## Escherichia coli putP, Sodium/proline symporter [P07117]

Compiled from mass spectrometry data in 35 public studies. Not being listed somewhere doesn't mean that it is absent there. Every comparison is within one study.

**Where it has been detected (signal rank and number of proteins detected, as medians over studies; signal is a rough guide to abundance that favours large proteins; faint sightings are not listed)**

• cultured cells (Escherichia coli with Piromyces finnis) — no. 660 of 1600 (1 study)
• biofilm — no. 810 of 2100 (2 studies, 730 to 890)
• cultured cells — no. 880 of 1900 (25 studies, middle half 600 to 1200)

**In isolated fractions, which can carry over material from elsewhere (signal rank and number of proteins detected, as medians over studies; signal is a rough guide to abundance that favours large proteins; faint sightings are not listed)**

• cultured cells, membranes — no. 260 of 1300 (1 study)
• cultured cells, membrane vesicles, gradient fraction 2 — no. 220 of 760 (1 study)
• cultured cells, membrane vesicles, gradient fraction 3 — no. 360 of 1600 (1 study)
• cultured cells, membrane vesicles, gradient fraction 4 — no. 440 of 2000 (1 study)
• cultured cells, membrane vesicles, gradient fraction 5 — no. 520 of 2000 (1 study)
• cultured cells, protein aggregates — no. 600 of 2400 (1 study)
• cultured cells, membrane vesicles, gradient fraction 6 — no. 560 of 2000 (1 study)

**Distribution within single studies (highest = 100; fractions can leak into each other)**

• fractions of cultured cells: membrane vesicles, gradient fraction 3 100, membrane vesicles, gradient fraction 4 94, membrane vesicles, gradient fraction 2 78, membrane vesicles, gradient fraction 5 70, down to membrane vesicles 43
• fractions of cultured cells: Tris/Triton X-100-soluble fraction 100, Tris/SDS-soluble fraction 66

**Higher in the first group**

• ssrA deletion vs wild type, both with pMW118 vector, in Escherichia coli BW25113 cultures carrying the pMW118 vector: 1.8x (n=3)
• periplasmic hGH production (DsbA signal peptide) vs empty vector, in Escherichia coli W3110 Δrha cells carrying a rhamnose-inducible expression vector, grown in LB: quantified only in DsbA-hGH (n=3)
• periplasmic hGH production (Hbp signal peptide) vs empty vector, in Escherichia coli W3110 Δrha cells carrying a rhamnose-inducible expression vector, grown in LB: quantified only in Hbp-hGH (n=3)
• aerobic vs anaerobic growth, wild type, in uropathogenic Escherichia coli CFT073 cells grown in MOPS glucose minimal medium: 3.1x (n=3)
• aerobic vs anaerobic growth, wild type, in Escherichia coli K-12 MG1655 cells grown in MOPS glucose minimal medium: 2.5x (n=3)
• miaA deletion vs wild type, in extraintestinal pathogenic Escherichia coli strain UTI89 grown in LB to mid-log phase: 1.9x (n=3)
• hfq deletion vs wild type, in Escherichia coli K-12 MG1655 cells grown in Gutnick minimal medium and nitrogen-starved for 24 h: 1.5x (n=3)
• evolved K4Me1 vs K4e parental strain, in engineered formatotrophic Escherichia coli K4 strains: quantified only in K4Me1 (n=3)
• evolved K4Me2 vs K4e parental strain, in engineered formatotrophic Escherichia coli K4 strains: quantified only in K4Me2 (n=3)

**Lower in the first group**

• 90 min outgrowth vs stationary phase (0 min), in Escherichia coli K-12 cells growing in LB: quantified only in 0 min (n=2)
• nitroxoline-resistant mutant M1 vs wild type, in Escherichia coli ATCC 25922 grown to early stationary phase in Mueller-Hinton broth: 6.1x (n=4)
• nitroxoline-resistant mutant M7 vs wild type, in Escherichia coli ATCC 25922 grown to early stationary phase in Mueller-Hinton broth: 3x (n=4)
• nitroxoline-resistant mutant M10 vs wild type, in Escherichia coli ATCC 25922 grown to early stationary phase in Mueller-Hinton broth: 5.7x (n=4)
• lon E240K suppressor vs rnpA49 parent, both at 30 C, in Escherichia coli K-12 MG1655 cultures: 1.4x (n=2)
• lon E240K suppressor vs rnpA49 parent, both at 40 C, in Escherichia coli K-12 MG1655 cultures: 2.1x (n=2)
• 5x rnpA49 amplification vs rnpA49 parent, both at 40 C, in Escherichia coli K-12 MG1655 cultures: 1.9x (n=2)
• corramycin (0.125x MIC) vs DMSO, in Escherichia coli ATCC 25922 cells grown in LB to early stationary phase: 2.9x (n=4)
• glucose plus casamino acids vs glucose only, wild type, in Escherichia coli BW25113 cells grown in M9 minimal medium: 2.1x (n=3)
• glucose plus casamino acids vs glucose only, argR deletion, in Escherichia coli BW25113 cells grown in M9 minimal medium: 1.6x (n=3)
• tolC ybjP double deletion vs wild type, exponential phase, in Escherichia coli BW25113 cells grown in Mueller Hinton broth, exponential phase: 2.5x (n=3)

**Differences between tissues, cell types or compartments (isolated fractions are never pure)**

• Tris/Triton X-100-soluble fraction vs Tris-soluble fraction, in Escherichia coli K-12 MG1655 cells grown in LB to early stationary phase: quantified only in Triton-soluble (n=3)
• Tris/SDS-soluble fraction vs Tris-soluble fraction, in Escherichia coli K-12 MG1655 cells grown in LB to early stationary phase: quantified only in SDS-soluble (n=3)